**HOP1 – Hsp70-Hsp90 organizing protein 1 in Arabidopsis thaliana [Q9LNB6]**

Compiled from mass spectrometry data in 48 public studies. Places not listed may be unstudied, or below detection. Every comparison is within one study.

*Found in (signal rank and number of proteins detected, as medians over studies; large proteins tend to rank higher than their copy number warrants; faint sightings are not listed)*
  embryo: rank 240 of 1900 (1 study)
  cell suspension culture: rank 500 of 4800 (1 study)
  mature pollen: rank 700 of 3700 (1 study)
  whole plant: rank 1100 of 4600 (5 studies, 960 to 2100)
  cultured cells: rank 1000 of 3500 (3 studies, 470 to 1900)
  seedling: rank 1300 of 4000 (17 studies, middle half 910 to 1600)
  leaf: rank 1200 of 3100 (8 studies, middle half 970 to 1400)
  root: rank 1900 of 5700 (6 studies, 1200 to 2500)
  leaf epidermis: rank 1500 of 3700 (1 study)
  leaf epidermis (Arabidopsis thaliana with Fusarium graminearum): rank 1500 of 3600 (1 study)
  shoot: rank 1700 of 4400 (5 studies, 1400 to 2900)
  seed: rank 2700 of 7800 (1 study)
  rosette: rank 2400 of 3800 (3 studies, 1400 to 2600)

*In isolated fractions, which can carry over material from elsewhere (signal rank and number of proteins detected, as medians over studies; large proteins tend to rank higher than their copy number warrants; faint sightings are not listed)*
  cell suspension culture, soluble fraction: rank 320 of 6000 (1 study)

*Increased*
  roots of 14-day-old Arabidopsis thaliana seedlings grown on MS Gelzan plates | proUBQ10::sfGFP-MfnG (OMY-producing) vs wild type | 1.7-fold (n=3)
  seeds of Arabidopsis thaliana Col-0 | 48 h vs 26 h after imbibition | 3.6-fold (n=3)